**Staphylococcus aureus CN hydrolase domain-containing protein (SAOUHSC_02259) [Q2FWM9]**

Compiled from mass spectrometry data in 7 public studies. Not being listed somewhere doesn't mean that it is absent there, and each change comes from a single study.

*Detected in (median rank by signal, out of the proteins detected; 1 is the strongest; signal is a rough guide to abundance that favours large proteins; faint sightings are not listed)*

* cultured cells; no. 830 of 1500 (4 studies, 690 to 1100)

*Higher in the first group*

* Staphylococcus aureus NCTC 8325 cultures in stationary growth phase; 3.13 µM I16 vs DMSO, stationary phase: 2.7x (n=3)

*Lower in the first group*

* Staphylococcus aureus USA300 JE2 strains grown in Mueller-Hinton broth; monensin-resistant mutant 4 vs susceptible parent strain: 1.4x (n=2)

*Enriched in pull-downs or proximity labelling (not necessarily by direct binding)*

* streptavidin pull-downs of desthiobiotin-clicked proteins from Staphylococcus aureus NCTC 8325 cells; MpPPyneOX probe pull-down vs DMSO control pull-down: 4.9x (n=3)